YNL040W Putative alanyl-tRNA editing protein alaX in Saccharomyces cerevisiae

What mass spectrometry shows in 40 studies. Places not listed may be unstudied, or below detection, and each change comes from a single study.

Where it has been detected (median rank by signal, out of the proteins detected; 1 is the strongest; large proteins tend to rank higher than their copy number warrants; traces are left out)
- meiotic cells: #1300 of 2600 (1 study)
- cultured cells: #2000 of 3700 (37 studies, middle half 1600 to 2300)

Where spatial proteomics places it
- cytosol: yeast cells

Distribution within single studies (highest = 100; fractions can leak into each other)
- fractions of cultured cells: cytosol 100, 3,000 g pellet 12, 6,000 g pellet 8, 1,000 g pellet 7, down to 78,000 g pellet 6

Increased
- 37 °C for 30 min then recovery at 25 °C vs 25 °C [soluble fraction of Saccharomyces cerevisiae cultures]: 2.1-fold (n=3)
- nitrogen limitation (C/N 30) vs carbon limitation [Saccharomyces cerevisiae chemostat cultures at dilution rate 0.2 per hour]: 1.8-fold (n=2)
- nitrogen limitation (C/N 50) vs carbon limitation [Saccharomyces cerevisiae chemostat cultures at dilution rate 0.2 per hour]: 2.2-fold (n=2)
- nitrogen limitation (C/N 115) vs carbon limitation [Saccharomyces cerevisiae chemostat cultures at dilution rate 0.2 per hour]: 2.2-fold (n=2)

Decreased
- rrp6 deletion vs wild type, both naive [Saccharomyces cerevisiae BY4741 rrp6 deletion cells vs Saccharomyces cerevisiae BY4741 wild-type cells]: 97-fold (n=4)
- strain YSy764 vs wild-type BY4741, both in SCG medium [Saccharomyces cerevisiae cells]: 2.1-fold (n=3)

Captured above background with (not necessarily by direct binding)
- DestniID-Odc1 proximity labeling vs empty-vector control [streptavidin pull-downs of desthiobiotin-labeled proteins from Saccharomyces cerevisiae cells]: quantified only in DestniID-Odc1 (n=3)

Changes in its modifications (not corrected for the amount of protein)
- S212 phosphorylation (P53960): rapamycin for 1 h vs untreated, in npr1 deletion cells [Saccharomyces cerevisiae cells grown in synthetic dextrose complete medium]: 2-fold higher (n=3)